## ROHU_029124 Collagen alpha-1(IV) chain in Labeo rohita

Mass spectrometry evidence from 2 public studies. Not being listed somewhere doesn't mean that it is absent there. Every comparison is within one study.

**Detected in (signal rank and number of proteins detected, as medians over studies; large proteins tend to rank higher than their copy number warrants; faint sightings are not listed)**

kidney | no. 240 of 820 (1 study)
kidney (Labeo rohita with Edwardsiella tarda) | no. 250 of 660 (1 study)
intestine | no. 840 of 2000 (1 study)